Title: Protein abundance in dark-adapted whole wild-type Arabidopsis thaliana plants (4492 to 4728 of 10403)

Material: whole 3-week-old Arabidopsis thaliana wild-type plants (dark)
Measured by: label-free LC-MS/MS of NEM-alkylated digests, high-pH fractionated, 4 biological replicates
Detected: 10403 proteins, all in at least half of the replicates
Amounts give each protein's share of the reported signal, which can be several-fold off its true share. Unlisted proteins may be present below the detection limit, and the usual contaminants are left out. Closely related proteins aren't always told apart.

Proteasome subunit beta type-3-A (PBC1) [18 ppm]
Ribosomal protein L1p/L10e family (T20N10_10) [18 ppm]
Xyloglucan galactosyltransferase MUR3 (MUR3) [18 ppm]
Protein EXORDIUM-like 5 (EXL5) [18 ppm]
Farnesylcysteine lyase (FCLY) [18 ppm]
Peptidyl-prolyl cis-trans isomerase FKBP20-1 (FKBP20-1) [18 ppm]
AT3g49800/T16K5_150 (T16K5.150) [18 ppm]
Serine/threonine protein phosphatase 2A regulatory subunit B''alpha (B''ALPHA) [18 ppm]
RING-type E3 ubiquitin transferase (KEG) [18 ppm]
Protein DJ-1 homolog B (DJ1B) [18 ppm]
PLAC8 family protein (At1g63830) [18 ppm]
At1g26300/F28B23_4 (At1g26300) [18 ppm]
2-dehydro-3-deoxyphosphooctonate aldolase 2 (KDSA2) [18 ppm]
F6A14.6 protein (At1g18850) [18 ppm]
Protein LURP-one-related 15 (At5g01750) [18 ppm]
Probable chalcone--flavanone isomerase 3 (CHI3) [18 ppm]
Ubiquitin carboxyl-terminal hydrolase 14 (UBP14) [18 ppm]
Pentatricopeptide repeat-containing protein At4g15720 (PCMP-H1) [18 ppm]
Remorin family protein (At1g45207) [18 ppm]
Protein DJ-1 homolog A (DJ1A) [17 ppm]
SLH domain protein (At3g25680) [17 ppm]
Ras-related protein RABA1a (RABA1A) [17 ppm]
Beta-adaptin-like protein (At4g11380) [17 ppm]
Pectin lyase-like superfamily protein (At5g49215) [17 ppm]
Chromophore lyase CRL, chloroplastic (CRL) [17 ppm]
Sister chromatid cohesion protein PDS5 homolog A (PDS5A) [17 ppm]
RNA-binding (RRM/RBD/RNP motifs) family protein (At3g13224) [17 ppm]
Zinc finger CCCH domain-containing protein 30 (At2g41900) [17 ppm]
DNA-directed RNA polymerase subunit (AT3G25940) [17 ppm]
At5g11730 (At5g11730) [17 ppm]
Nudix hydrolase 27, chloroplastic (NUDT27) [17 ppm]
Alpha/beta-Hydrolases superfamily protein (At1g35420) [17 ppm]
Regulator of nonsense transcripts UPF3 (UPF3) [17 ppm]
Proteasome subunit alpha type-2-A (PAB1) [17 ppm]
Probable LRR receptor-like serine/threonine-protein kinase At1g53430 (At1g53430) [17 ppm]
Xylogalacturonan beta-1,3-xylosyltransferase (XGD1) [17 ppm]
Pentatricopeptide repeat-containing protein At2g18940, chloroplastic (At2g18940) [17 ppm]
CAP (Cysteine-rich secretory proteins, Antigen 5, and Pathogenesis-related 1 protein) superfamily protein (At1g50050) [17 ppm]
AP-5 complex subunit zeta-1 (At3g15160) [17 ppm]
Bifunctional L-3-cyanoalanine synthase/cysteine synthase D1 (CYSD1) [17 ppm]
DCC family protein At1g52590, chloroplastic (At1g52590) [17 ppm]
RING-type E3 ubiquitin transferase (T17J13.200) [17 ppm]
Folic acid binding / transferase (At2g20830) [17 ppm]
Outer envelope protein 64, chloroplastic (OEP64) [17 ppm]
Auxin-responsive GH3 family protein (At5g13360) [17 ppm]
At5g53043 (At5g53045) [17 ppm]
Peptidase C13 family (At1g08750) [17 ppm]
RNA-binding (RRM/RBD/RNP motifs) family protein (NSRA) [17 ppm]
Protein RETICULATA, chloroplastic (RE) [17 ppm]
Peptidyl-prolyl cis-trans isomerase CYP95 (CYP95) [17 ppm]
Long chain acyl-CoA synthetase 7, peroxisomal (LACS7) [17 ppm]
At1g58220 (DRMY1) [17 ppm]
Proteasome assembly chaperone 2 (AT3G18940) [17 ppm]
Leucoanthocyanidin dioxygenase (LDOX) [17 ppm]
V-type proton ATPase subunit E3 (VHA-E3) [17 ppm]
Translation initiation factor eIF2B subunit delta (MBB18.19) [17 ppm]
Kinesin-like protein KIN-7K, chloroplastic (KIN7K) [17 ppm]
Pentatricopeptide repeat (PPR) superfamily protein (DL3140C) [17 ppm]
Thioredoxin reductase 1, mitochondrial (NTR1) [17 ppm]
Sorting nexin 2B (SNX2B) [17 ppm]
UDP-sugar pyrophosphorylase (USP) [17 ppm]
Pentatricopeptide (PPR) repeat-containing protein (At1g68930) [17 ppm]
Prefoldin chaperone subunit family protein (At1g03760) [17 ppm]
Leucine-rich repeat (LRR) family protein (AT3G17640) [17 ppm]
UDP-glucose 6-dehydrogenase 4 (UGD4) [17 ppm]
Serine/threonine-protein kinase TIO (TIO) [17 ppm]
Methyltransferase (At5g14430) [17 ppm]
Cystatin/monellin superfamily protein (MUG13.8) [17 ppm]
26S proteasome non-ATPase regulatory subunit 7 homolog B (RPN8B) [17 ppm]
Biotin synthase, mitochondrial (BIO2) [17 ppm]
V-type proton ATPase subunit a2 (VHA-a2) [17 ppm]
Lycopene beta cyclase, chloroplastic (LCY1) [17 ppm]
Protein AUXIN RESPONSE 4 (AXR4) [17 ppm]
2,3-bisphosphoglycerate-independent phosphoglycerate mutase (At3g53470) [17 ppm]
SNF1-related protein kinase regulatory subunit beta-2 (KINB2) [17 ppm]
Syntaxin-43 (SYP43) [17 ppm]
Protein VACUOLELESS1 (VCL1) [17 ppm]
At3g18230 (At3g18230) [17 ppm]
Peroxisomal 2,4-dienoyl-CoA reductase [(3E)-enoyl-CoA-producing] (At3g12800) [17 ppm]
Synaptotagmin-5 (SYT5) [17 ppm]
Thiamine biosynthetic bifunctional enzyme TH1, chloroplastic (TH1) [17 ppm]
Transmembrane protein (At5g03460) [17 ppm]
Serine/threonine-protein kinase D6PK (D6PK) [17 ppm]
Aspartyl/glutamyl-tRNA (Asn/Gln) amidotransferase subunit B (At5g22210) [17 ppm, found in 3 of 4]
Pre-mRNA-processing factor 19 (MAC3A) [17 ppm]
Proline-rich receptor-like protein kinase PERK8 (PERK8) [17 ppm]
UDP-glucose 6-dehydrogenase 3 (UGD3) [17 ppm]
L-lactate dehydrogenase (dl4665w) [17 ppm]
Serine carboxypeptidase-like 48 (SCPL48) [17 ppm]
AT5G19900 protein (At5g19900) [17 ppm]
At1g09520/F14J9_18 (At1g09520) [17 ppm]
Mediator of RNA polymerase II transcription subunit 8 (MED8) [17 ppm]
Cyclic phosphodiesterase (At4g18930) [17 ppm]
Protein PLANT CADMIUM RESISTANCE 8 (PCR8) [17 ppm]
APO protein 2, chloroplastic (APO2) [17 ppm]
ATP synthase E chain (At5g15320) [17 ppm]
Bet1-like protein At1g29060 (At1g29060) [17 ppm]
ALA-interacting subunit 1 (ALIS1) [17 ppm]
Carbohydrate-binding-like fold (At3g62360) [17 ppm]
Serine/threonine-protein phosphatase (BSL2) [17 ppm]
Bifunctional riboflavin kinase/FMN phosphatase (FHY) [17 ppm]
P-loop containing nucleoside triphosphate hydrolases superfamily protein (SYD) [17 ppm]
Adenylyl-sulfate kinase 2, chloroplastic (APK2) [17 ppm]
At1g51540 (At1g51540) [17 ppm]
Uncharacterized GPI-anchored protein At5g19250 (At5g19250) [17 ppm]
Mitochondrial Rho GTPase 1 (MIRO1) [17 ppm]
O-fucosyltransferase 15 (OFUT15) [17 ppm]
Proteasome assembly chaperone (At1g48170) [17 ppm]
Nucleolar protein (At1g63810) [17 ppm]
Zinc finger CCCH domain-containing protein 52 (At5g06770) [17 ppm]
Formyltetrahydrofolate deformylase 2, mitochondrial (PURU2) [17 ppm]
Pentatricopeptide repeat-containing protein At1g15480, mitochondrial (At1g15480) [17 ppm]
SNF7 family protein (VPS602) [17 ppm]
Exocyst complex component 84B (EXO84B) [17 ppm]
AT1G53800 protein (At1g53800) [17 ppm]
Cinnamyl alcohol dehydrogenase 4 (CAD4) [17 ppm]
Exocyst subunit Exo70 family protein (EXO70-G1) [17 ppm]
Acetyl-CoA carboxylase 1 (ACC1) [17 ppm]
Anthranilate N-hydroxycinnamoyl/benzoyltransferase-like protein (F11C1_110) [17 ppm]
Probable carboxylesterase 7 (CXE7) [17 ppm]
RING-H2 finger protein ATL48 (ATL48) [17 ppm]
AT4g02720/T10P11_1 (MAS2) [17 ppm]
Pectin lyase-like superfamily protein (AT3G57790) [17 ppm]
Transcriptional corepressor LEUNIG (LUG) [17 ppm]
Protein TIC 21, chloroplastic (TIC21) [17 ppm]
At5g54100 (SLP2) [17 ppm]
Protein RRP6-like 2 (RRP6L2) [17 ppm]
Leucine aminopeptidase (LKHA4) [17 ppm]
At1g70180 (At1g70180) [17 ppm]
Expansin B3 (EXPB3) [17 ppm]
Phosphoenolpyruvate carboxylase 4 (PPC4) [17 ppm, found in 3 of 4]
Rac-like GTP-binding protein ARAC6 (ARAC6) [17 ppm]
ENHANCED DISEASE RESISTANCE protein (DUF1336) (At5g35180) [17 ppm]
At1g09850 (XBCP3) [17 ppm]
Dihydrodipicolinate reductase-like protein CRR1, chloroplastic (DAPB3) [17 ppm]
Very-long-chain enoyl-CoA reductase (ECR) [17 ppm]
Probable protein phosphatase 2C 64 (PP2C64) [17 ppm]
3-methyl-2-oxobutanoate hydroxymethyltransferase 2, mitochondrial (KPHMT2) [17 ppm]
Embryo-specific protein 3, (ATS3) (MMI9.4) [17 ppm]
AUGMIN subunit 7 (AUG7) [17 ppm]
Alpha/beta-Hydrolases superfamily protein (MXI10.2) [17 ppm]
Vacuolar protein sorting-associated protein 2 homolog 3 (VPS2.3) [17 ppm]
E3 ubiquitin-protein ligase AIP2 (AIP2) [17 ppm]
Catalytics (At4g03200) [17 ppm]
ENTH/VHS family protein (MQN23.12) [17 ppm]
Uncharacterized protein At3g62650; F26K9_80 (F26K9_80) [17 ppm]
Protein TIC 55, chloroplastic (TIC55) [17 ppm]
Leucine-rich repeat protein kinase family protein (At1g10860) [17 ppm]
Tubulin beta-8 chain (TUBB8) [17 ppm]
Nuclear transport factor 2 (NTF2) family protein with RNA binding (RRM-RBD-RNP motifs) domain-containing protein (At3g25150) [17 ppm]
Flavonol 3-O-glucosyltransferase UGT71C4 (UGT71C4) [17 ppm]
Chaperone protein ClpD, chloroplastic (CLPD) [17 ppm]
Expressed protein (At2g14835) [17 ppm]
Lysine--tRNA ligase, chloroplastic/mitochondrial (OVA5) [17 ppm]
Transcription factor GTE1 (GTE1) [17 ppm]
Molybdopterin biosynthesis protein CNX1 (CNX1) [17 ppm]
Pumilio homolog 6, chloroplastic (APUM6) [17 ppm]
Cytochrome B5-like protein (CB5LP) [17 ppm]
AT4g36960/C7A10_400 (AP22.66) [17 ppm]
Protein ELC (ELC) [17 ppm]
Alpha-mannosidase 2 (GMII) [16 ppm]
Chaperone DnaJ-domain superfamily protein (SDJ2) [16 ppm]
Pectin acetylesterase (PAE8) [16 ppm]
Scarecrow-like 5 (SCL5) [16 ppm]
Time for coffee (TIC) [16 ppm]
Ras-related protein RABA2c (RABA2C) [16 ppm]
Plant UBX domain-containing protein 2 (PUX2) [16 ppm]
Amidase family protein (At5g07360) [16 ppm]
Probable cadmium/zinc-transporting ATPase HMA1, chloroplastic (HMA1) [16 ppm]
Aminopeptidase (DUF3754) (AT3G19340) [16 ppm]
TonB-dependent heme receptor A (At1g72020) [16 ppm]
AT5g63620/MBK5_9 (HER2) [16 ppm]
Heavy metal-associated isoprenylated plant protein 7 (HIPP07) [16 ppm]
Homeobox protein knotted-1-like 3 (KNAT3) [16 ppm]
Protein STRICTOSIDINE SYNTHASE-LIKE 7 (SSL7) [16 ppm]
Pseudouridine-5'-phosphate glycosidase (PUMY) [16 ppm]
Ureidoglycolate hydrolase (UAH) [16 ppm]
Probable carboxylesterase 5 (CXE5) [16 ppm]
Glycine zipper family protein (At1g56423) [16 ppm]
Eukaryotic aspartyl protease family protein (AT1G77480) [16 ppm]
tRNA (guanine(37)-N(1))-methyltransferase 2 (At4g27340) [16 ppm]
Thioredoxin O2, mitochondrial (At1g31020) [16 ppm]
Casein kinase II subunit alpha-4, chloroplastic (CKA4) [16 ppm]
3',5'-bisphosphate nucleotidase AHL (AHL) [16 ppm]
Actin T1-like protein (At3g09860) [16 ppm]
Stearoyl-[acyl-carrier-protein] 9-desaturase 1, chloroplastic (S-ACP-DES1) [16 ppm]
Kinesin like protein for actin based chloroplast movement 2 (KAC2) [16 ppm]
Probable pre-mRNA-splicing factor ATP-dependent RNA helicase DEAH2 (At3g62310) [16 ppm]
Methylthioribose kinase (MTK) [16 ppm]
Catalytic/ hydrolase (AT2G35440) [16 ppm]
Cysteine and histidine-rich domain-containing protein RAR1 (PBS2) [16 ppm]
Vesicle-associated membrane protein 713 (VAMP713) [16 ppm]
ATP-sulfurylase 3, chloroplastic (APS3) [16 ppm]
T1N15.19 (At1g48570) [16 ppm]
At5g64090 (MHJ24.7) [16 ppm]
Protein trichome birefringence (TBR) [16 ppm]
P-loop NTPase domain-containing protein LPA1 homolog 2 (At3g45090) [16 ppm]
Protein REPRESSOR OF SILENCING 3 (ROS3) [16 ppm]
NifU-like protein 3, chloroplastic (NIFU3) [16 ppm]
Ethylene-insensitive protein 2 (EIN2) [16 ppm]
Protein RALF-like 34 (RALFL34) [16 ppm]
At1g52420 (F6D8.36) [16 ppm]
Cardiomyopathy-associated protein (MPI7.8) [16 ppm]
AT5g22320/MWD9_11 (MWD9.11) [16 ppm]
Death domain-containing protein (At3g03560) [16 ppm]
At5g41870 (At5g41870) [16 ppm]
Autophagy-related protein 8f (ATG8F) [16 ppm]
Sm-like protein LSM6A (LSM6A) [16 ppm]
Indole glucosinolate O-methyltransferase 4 (IGMT4) [16 ppm]
Nucleolar protein gar2-like protein (MHK10.4) [16 ppm]
Pentatricopeptide repeat-containing protein At1g10270 (GRP23) [16 ppm]
Large ribosomal subunit protein eL31x (RPL31C) [16 ppm, found in 3 of 4]
Polyadenylation and cleavage factor homolog 4 (PCFS4) [16 ppm]
Indole-3-acetic acid-amido synthetase GH3.10 (GH3.10) [16 ppm]
GDSL esterase/lipase At3g05180 (At3g05180) [16 ppm]
Mediator of RNA polymerase II transcription subunit 28 (MED28) [16 ppm]
Protein ECERIFERUM 2 (CER2) [16 ppm]
Expressed protein (At2g24440) [16 ppm]
CTP synthase (emb2742) [16 ppm]
Probable gamma-glutamyl hydrolase 3 (GGH3) [16 ppm]
E3 ubiquitin-protein ligase UPL3 (UPL3) [16 ppm]
Early nodulin-like protein 17 (ENODL17) [16 ppm]
PRA1 family protein B1 (PRA1B1) [16 ppm]
Senescence/dehydration-associated protein At3g51250 (At3g51250) [16 ppm]
Interferon-related developmental regulator family protein / IFRD protein family (SAT32) [16 ppm]
S-sulfo-L-cysteine synthase (O-acetyl-L-serine-dependent), chloroplastic (CS26) [16 ppm]
Protein BZR1 homolog (BES1) [16 ppm]
Telomere repeat-binding factor 1 (TRB1) [16 ppm]
At2g46230/T3F17.12 (At2g46230) [16 ppm]
Alpha/beta-Hydrolases superfamily protein (AT5G19050) [16 ppm]
WPP domain-associated protein (WAP) [16 ppm]
Acetolactate synthase small subunit 2, chloroplastic (AHASS2) [16 ppm]
Ras-related protein RABD1 (RABD1) [16 ppm]
Conserved oligomeric Golgi complex subunit 2 (COG2) [16 ppm]
At5g26800 (At5g26800) [16 ppm]
HSP20-like chaperones superfamily protein (MZN1.18) [16 ppm]
Thiohydroximate-O-sulfate sulfur/sulfate-lyase (nitrile-forming) NSP5 (NSP5) [16 ppm]